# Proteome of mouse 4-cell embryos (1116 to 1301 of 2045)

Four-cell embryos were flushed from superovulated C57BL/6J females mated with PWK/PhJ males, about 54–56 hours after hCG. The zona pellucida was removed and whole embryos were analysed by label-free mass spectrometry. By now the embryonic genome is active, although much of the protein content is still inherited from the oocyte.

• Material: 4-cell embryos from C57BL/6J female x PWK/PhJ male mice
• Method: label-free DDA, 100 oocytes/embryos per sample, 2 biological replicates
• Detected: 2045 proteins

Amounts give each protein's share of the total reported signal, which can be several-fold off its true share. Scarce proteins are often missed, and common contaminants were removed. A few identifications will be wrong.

1116. Igf2bp3, Insulin-like growth factor 2 mRNA-binding protein 3 [Q9CPN8]	36 ppm
1117. Skic8, Superkiller complex protein 8 [Q9ERF3]	36 ppm
1118. Septin2, Septin-2 [P42208]	36 ppm
1119. Fubp1, Far upstream element-binding protein 1 [Q91WJ8]	36 ppm
1120. Psmb7, Proteasome subunit beta type-7 [P70195]	36 ppm
1121. Srsf2, Serine/arginine-rich splicing factor 2 [Q62093]	36 ppm
1122. Eif2ak4, eIF-2-alpha kinase GCN2 [Q9QZ05]	36 ppm
1123. Mtus1, Microtubule-associated tumor suppressor 1 homolog [Q5HZI1]	36 ppm
1124. Atp6v1d, V-type proton ATPase subunit D [P57746]	36 ppm
1125. Ap2b1, AP-2 complex subunit beta [Q9DBG3]	36 ppm
1126. Psmd8, 26S proteasome non-ATPase regulatory subunit 8 [Q9CX56]	35 ppm
1127. Acot13, Acyl-coenzyme A thioesterase 13 [Q9CQR4]	35 ppm
1128. Rangap1, Ran GTPase-activating protein 1 [P46061]	35 ppm
1129. Sfpq, Splicing factor, proline- and glutamine-rich [Q8VIJ6]	35 ppm
1130. H1-1, Histone H1.1 [P43275]	35 ppm, seen in 1 of 2
1131. Rcn2, Reticulocalbin-2 [Q8BP92]	35 ppm
1132. Farsa, Phenylalanine--tRNA ligase alpha subunit [Q8C0C7]	35 ppm
1133. Rpl15, Large ribosomal subunit protein eL15 [Q9CZM2]	35 ppm
1134. Asph, Aspartyl/asparaginyl beta-hydroxylase [Q8BSY0]	35 ppm
1135. Ciao1, Probable cytosolic iron-sulfur protein assembly protein CIAO1 [Q99KN2]	35 ppm
1136. Cep55, Centrosomal protein of 55 kDa [Q8BT07]	35 ppm
1137. Twf1, Twinfilin-1 [Q91YR1]	34 ppm
1138. Rcc2, Protein RCC2 [Q8BK67]	34 ppm
1139. Lpcat1, Lysophosphatidylcholine acyltransferase 1 [Q3TFD2]	34 ppm
1140. Sh3glb2, Endophilin-B2 [Q8R3V5]	34 ppm
1141. Arl2, ADP-ribosylation factor-like protein 2 [Q9D0J4]	34 ppm
1142. Nup133, Nuclear pore complex protein Nup133 [Q8R0G9]	34 ppm
1143. Khsrp, Far upstream element-binding protein 2 [Q3U0V1]	34 ppm
1144. Sil1, Nucleotide exchange factor SIL1 [Q9EPK6]	34 ppm
1145. Acadsb, Short/branched chain specific acyl-CoA dehydrogenase, mitochondrial [Q9DBL1]	34 ppm
1146. Hdgf, Hepatoma-derived growth factor [P51859]	34 ppm
1147. Rpl9, Large ribosomal subunit protein uL6 [P51410]	33 ppm, seen in 1 of 2
1148. Rpa2, Replication protein A 32 kDa subunit [Q62193]	33 ppm
1149. Ndufs4, NADH dehydrogenase [ubiquinone] iron-sulfur protein 4, mitochondrial [Q9CXZ1]	33 ppm
1150. Eif3d, Eukaryotic translation initiation factor 3 subunit D [O70194]	33 ppm
1151. Coro1b, Coronin-1B [Q9WUM3]	33 ppm
1152. Tusc3, Dolichyl-diphosphooligosaccharide--protein glycosyltransferase subunit TUSC3 [Q8BTV1]	33 ppm
1153. Rabggta, Geranylgeranyl transferase type-2 subunit alpha [Q9JHK4]	33 ppm
1154. Nup155, Nuclear pore complex protein Nup155 [Q99P88]	33 ppm, seen in 1 of 2
1155. Ptbp1, Polypyrimidine tract-binding protein 1 [P17225]	33 ppm
1156. Baiap2l1, BAR/IMD domain-containing adapter protein 2-like 1 [Q9DBJ3]	33 ppm
1157. Rplp1, Large ribosomal subunit protein P1 [P47955]	33 ppm, seen in 1 of 2
1158. Psmd6, 26S proteasome non-ATPase regulatory subunit 6 [Q99JI4]	33 ppm
1159. Pdap1, 28 kDa heat- and acid-stable phosphoprotein [Q3UHX2]	33 ppm, seen in 1 of 2
1160. Stx5, Syntaxin-5 [Q8K1E0]	33 ppm
1161. Ist1, IST1 homolog [Q9CX00]	33 ppm
1162. Vps4a, Vacuolar protein sorting-associated protein 4A [Q8VEJ9]	33 ppm
1163. Eps15l1, Epidermal growth factor receptor substrate 15-like 1 [Q60902]	33 ppm
1164. Ctsb, Cathepsin B [P10605]	32 ppm
1165. Dop1b, Protein DOP1B [Q3UHQ6]	32 ppm
1166. Map1b, Microtubule-associated protein 1B [P14873]	32 ppm
1167. Ankfy1, Rabankyrin-5 [Q810B6]	32 ppm
1168. Rnf121, E3 ubiquitin ligase Rnf121 [Q8R1Z9]	32 ppm, seen in 1 of 2
1169. Sephs2, Selenide, water dikinase 2 [P97364]	32 ppm
1170. Abcf1, ATP-binding cassette sub-family F member 1 [Q6P542]	32 ppm
1171. Eftud2, 116 kDa U5 small nuclear ribonucleoprotein component [O08810]	32 ppm
1172. Sorbs1, Sorbin and SH3 domain-containing protein 1 [Q62417]	32 ppm
1173. Ndufa9, NADH dehydrogenase [ubiquinone] 1 alpha subcomplex subunit 9, mitochondrial [Q9DC69]	32 ppm
1174. Ctnnb1, Catenin beta-1 [Q02248]	32 ppm
1175. Atg12, Ubiquitin-like protein ATG12 [Q9CQY1]	32 ppm
1176. Cit, Citron Rho-interacting kinase [P49025]	32 ppm
1177. Lztfl1, Leucine zipper transcription factor-like protein 1 [Q9JHQ5]	32 ppm
1178. Cul2, Cullin-2 [Q9D4H8]	32 ppm
1179. Itpa, Inosine triphosphate pyrophosphatase [Q9D892]	32 ppm, seen in 1 of 2
1180. Scyl2, SCY1-like protein 2 [Q8CFE4]	32 ppm
1181. Cnot7, CCR4-NOT transcription complex subunit 7 [Q60809]	32 ppm
1182. Chmp5, Charged multivesicular body protein 5 [Q9D7S9]	32 ppm
1183. Arpc3, Actin-related protein 2/3 complex subunit 3 [Q9JM76]	32 ppm, seen in 1 of 2
1184. Eif2b2, Translation initiation factor eIF2B subunit beta [Q99LD9]	31 ppm
1185. Lsm14a, Protein LSM14 homolog A [Q8K2F8]	31 ppm
1186. Rps6ka1/Rps6ka2, Ribosomal protein S6 kinase alpha-1 [P18653]	31 ppm
1187. Chmp4b, Charged multivesicular body protein 4b [Q9D8B3]	31 ppm
1188. Ubxn1, UBX domain-containing protein 1 [Q922Y1]	31 ppm, seen in 1 of 2
1189. Scamp1, Secretory carrier-associated membrane protein 1 [Q8K021]	31 ppm, seen in 1 of 2
1190. Hnrnpl, Heterogeneous nuclear ribonucleoprotein L [Q8R081]	31 ppm
1191. Ttc38, Tetratricopeptide repeat protein 38 [A3KMP2]	31 ppm
1192. Pgrmc1, Membrane-associated progesterone receptor component 1 [O55022]	31 ppm
1193. Nufip2, FMR1-interacting protein NUFIP2 [Q5F2E7]	31 ppm
1194. Cab39, Calcium-binding protein 39 [Q06138]	31 ppm
1195. Golga2, Golgin subfamily A member 2 [Q921M4]	31 ppm
1196. Actbl2, Beta-actin-like protein 2 [Q8BFZ3]	31 ppm, seen in 1 of 2
1197. Capn1, Calpain-1 catalytic subunit [O35350]	30 ppm
1198. Cndp2, Cytosolic non-specific dipeptidase [Q9D1A2]	30 ppm
1199. Mindy1, Ubiquitin carboxyl-terminal hydrolase MINDY-1 [Q76LS9]	30 ppm, seen in 1 of 2
1200. Ube2v1/Ube2v2, Ubiquitin-conjugating enzyme E2 variant 1 [Q9CZY3]	30 ppm, seen in 1 of 2
1201. Ppm1a, Protein phosphatase 1A [P49443]	30 ppm, seen in 1 of 2
1202. Rab5a, Ras-related protein Rab-5A [Q9CQD1]	30 ppm, seen in 1 of 2
1203. Cenpe, Centromere-associated protein E [Q6RT24]	30 ppm
1204. Vti1b, Vesicle transport through interaction with t-SNAREs homolog 1B [O88384]	30 ppm
1205. Mindy3, Ubiquitin carboxyl-terminal hydrolase MINDY-3 [Q9CV28]	30 ppm
1206. Npc1, NPC intracellular cholesterol transporter 1 [O35604]	30 ppm
1207. Mdm4, Protein Mdm4 [O35618]	30 ppm
1208. Laptm4b, Lysosomal-associated transmembrane protein 4B [Q91XQ6]	30 ppm, seen in 1 of 2
1209. Stmn2, Stathmin-2 [P55821]	30 ppm, seen in 1 of 2
1210. Psmd14, 26S proteasome non-ATPase regulatory subunit 14 [O35593]	29 ppm, seen in 1 of 2
1211. Rpl19, Large ribosomal subunit protein eL19 [P84099]	29 ppm, seen in 1 of 2
1212. Cops7b, COP9 signalosome complex subunit 7b [Q8BV13]	29 ppm
1213. Prpf19, Pre-mRNA-processing factor 19 [Q99KP6]	29 ppm
1214. Hikeshi, Protein Hikeshi [Q9DD02]	29 ppm
1215. Acaa2, 3-ketoacyl-CoA thiolase, mitochondrial [Q8BWT1]	29 ppm
1216. Wtap, Pre-mRNA-splicing regulator WTAP [Q9ER69]	29 ppm
1217. Emc8, ER membrane protein complex subunit 8 [O70378]	29 ppm
1218. Rpl8, Large ribosomal subunit protein uL2 [P62918]	29 ppm, seen in 1 of 2
1219. Rab5b, Ras-related protein Rab-5B [P61021]	29 ppm
1220. Shcbp1, SHC SH2 domain-binding protein 1 [Q9Z179]	29 ppm
1221. Rrm1, Ribonucleoside-diphosphate reductase large subunit [P07742]	29 ppm
1222. Akap9, A-kinase anchor protein 9 [Q70FJ1]	29 ppm, seen in 1 of 2
1223. Bola1, BolA-like protein 1 [Q9D8S9]	29 ppm
1224. Tomm70, Mitochondrial import receptor subunit TOM70 [Q9CZW5]	29 ppm
1225. Stom, Stomatin [P54116]	29 ppm
1226. Tollip, Toll-interacting protein [Q9QZ06]	29 ppm
1227. Dnpep, Aspartyl aminopeptidase [Q9Z2W0]	29 ppm
1228. Mpi, Mannose-6-phosphate isomerase [Q924M7]	29 ppm
1229. Preb, Guanine nucleotide-exchange factor SEC12 [Q9WUQ2]	29 ppm
1230. Psmd10, 26S proteasome non-ATPase regulatory subunit 10 [Q9Z2X2]	29 ppm, seen in 1 of 2
1231. Oosp1, Oocyte-secreted protein 1 [Q925U0]	28 ppm
1232. Becn1, Beclin-1 [O88597]	28 ppm
1233. Ndufb8, NADH dehydrogenase [ubiquinone] 1 beta subcomplex subunit 8, mitochondrial [Q9D6J5]	28 ppm
1234. Clint1, Clathrin interactor 1 [Q99KN9]	28 ppm
1235. Rala/Ralb, Ras-related protein Ral-A [P63321]	28 ppm
1236. Prkcd, Protein kinase C delta type [P28867]	28 ppm
1237. Slc12a7, Solute carrier family 12 member 7 [Q9WVL3]	28 ppm
1238. Csrp1, Cysteine and glycine-rich protein 1 [P97315]	28 ppm, seen in 1 of 2
1239. Ndufs6, NADH dehydrogenase [ubiquinone] iron-sulfur protein 6, mitochondrial [P52503]	28 ppm
1240. Rpl5, Large ribosomal subunit protein uL18 [P47962]	28 ppm
1241. Trip13, Pachytene checkpoint protein 2 homolog [Q3UA06]	28 ppm
1242. Uchl5, Ubiquitin carboxyl-terminal hydrolase isozyme L5 [Q9WUP7]	28 ppm
1243. Sptbn1, Spectrin beta chain, non-erythrocytic 1 [Q62261]	28 ppm
1244. Mtor, Serine/threonine-protein kinase mTOR [Q9JLN9]	28 ppm
1245. Glul, Glutamine synthetase [P15105]	28 ppm, seen in 1 of 2
1246. Mapk8, Mitogen-activated protein kinase 8 [Q91Y86]	28 ppm
1247. Ndufb11, NADH dehydrogenase [ubiquinone] 1 beta subcomplex subunit 11, mitochondrial [O09111]	28 ppm
1248. Prkar2a, cAMP-dependent protein kinase type II-alpha regulatory subunit [P12367]	28 ppm, seen in 1 of 2
1249. Mien1, Migration and invasion enhancer 1 [Q9CQ86]	28 ppm
1250. Usp46, Ubiquitin carboxyl-terminal hydrolase 46 [P62069]	27 ppm
1251. Rnmt, mRNA cap guanine-N(7) methyltransferase [Q9D0L8]	27 ppm
1252. Gnai3, Guanine nucleotide-binding protein G(i) subunit alpha-3 [Q9DC51]	27 ppm, seen in 1 of 2
1253. Aaas, Aladin [P58742]	27 ppm
1254. Nup37, Nucleoporin Nup37 [Q9CWU9]	27 ppm, seen in 1 of 2
1255. Ugp2, UTP--glucose-1-phosphate uridylyltransferase [Q91ZJ5]	27 ppm
1256. Rbx1, E3 ubiquitin-protein ligase RBX1 [P62878]	27 ppm, seen in 1 of 2
1257. Serpinb6, Serpin B6 [Q60854]	27 ppm, seen in 1 of 2
1258. Septin11, Septin-11 [Q8C1B7]	27 ppm
1259. Fermt2, Fermitin family homolog 2 [Q8CIB5]	27 ppm
1260. Eps15, Epidermal growth factor receptor substrate 15 [P42567]	27 ppm
1261. Rpl27a, Large ribosomal subunit protein uL15 [P14115]	27 ppm, seen in 1 of 2
1262. Ap2a1, AP-2 complex subunit alpha-1 [P17426]	27 ppm
1263. Abcb6, ATP-binding cassette sub-family B member 6 [Q9DC29]	26 ppm
1264. Naprt, Nicotinate phosphoribosyltransferase [Q8CC86]	26 ppm
1265. Wdr37, WD repeat-containing protein 37 [Q8CBE3]	26 ppm
1266. Coro7, Coronin-7 [Q9D2V7]	26 ppm
1267. Bzw1, eIF5-mimic protein 2 [Q9CQC6]	26 ppm
1268. Mthfd2, Bifunctional methylenetetrahydrofolate dehydrogenase/cyclohydrolase, mitochondrial [P18155]	26 ppm
1269. Uba3, NEDD8-activating enzyme E1 catalytic subunit [Q8C878]	26 ppm, seen in 1 of 2
1270. Ssb, Lupus La protein homolog [P32067]	26 ppm, seen in 1 of 2
1271. Atp2b1/Atp2b4, Plasma membrane calcium-transporting ATPase 1 [G5E829]	26 ppm
1272. Stt3a, Dolichyl-diphosphooligosaccharide--protein glycosyltransferase subunit STT3A [P46978]	26 ppm
1273. Tbcb, Tubulin-folding cofactor B [Q9D1E6]	26 ppm
1274. Tmem135, Transmembrane protein 135 [Q9CYV5]	26 ppm, seen in 1 of 2
1275. Rps26, Small ribosomal subunit protein eS26 [P62855]	26 ppm, seen in 1 of 2
1276. Ctbp2, C-terminal-binding protein 2 [P56546]	26 ppm
1277. Ndufb5, NADH dehydrogenase [ubiquinone] 1 beta subcomplex subunit 5, mitochondrial [Q9CQH3]	26 ppm
1278. Sec61g, Protein transport protein Sec61 subunit gamma [P60060]	26 ppm
1279. Ide, Insulin-degrading enzyme [Q9JHR7]	26 ppm
1280. Accsl, Probable inactive 1-aminocyclopropane-1-carboxylate synthase-like protein 2 [Q3UX83]	26 ppm, seen in 1 of 2
1281. Dhfr, Dihydrofolate reductase [P00375]	25 ppm, seen in 1 of 2
1282. Dnajc3, DnaJ homolog subfamily C member 3 [Q91YW3]	25 ppm, seen in 1 of 2
1283. Fam114a2, Protein FAM114A2 [Q8VE88]	25 ppm
1284. Ola1, Obg-like ATPase 1 [Q9CZ30]	25 ppm, seen in 1 of 2
1285. Pik3c3, Phosphatidylinositol 3-kinase catalytic subunit type 3 [Q6PF93]	25 ppm
1286. Bsg, Basigin [P18572]	25 ppm
1287. Ppm1h, Protein phosphatase 1H [Q3UYC0]	25 ppm, seen in 1 of 2
1288. Eif3e, Eukaryotic translation initiation factor 3 subunit E [P60229]	25 ppm
1289. Slc25a35, Solute carrier family 25 member 35 [Q5SWT3]	25 ppm
1290. Syap1, Synapse-associated protein 1 [Q9D5V6]	25 ppm
1291. Nckap1, Nck-associated protein 1 [P28660]	25 ppm
1292. Fbl, rRNA 2'-O-methyltransferase fibrillarin [P35550]	25 ppm, seen in 1 of 2
1293. Tmpo, Lamina-associated polypeptide 2, isoforms alpha/zeta [Q61033]	25 ppm
1294. Tmem165, Putative divalent cation/proton antiporter TMEM165 [P52875]	25 ppm
1295. Chchd4, Mitochondrial intermembrane space import and assembly protein 40 [Q8VEA4]	25 ppm
1296. Usp47, Ubiquitin carboxyl-terminal hydrolase 47 [Q8BY87]	25 ppm
1297. Surf4, Surfeit locus protein 4 [Q64310]	25 ppm, seen in 1 of 2
1298. Abhd10, Palmitoyl-protein thioesterase ABHD10, mitochondrial [Q6PE15]	25 ppm
1299. Mcm2, DNA replication licensing factor MCM2 [P97310]	25 ppm
1300. Myh14, Myosin-14 [Q6URW6]	24 ppm, seen in 1 of 2
1301. Rbm8a, RNA-binding protein 8A [Q9CWZ3]	24 ppm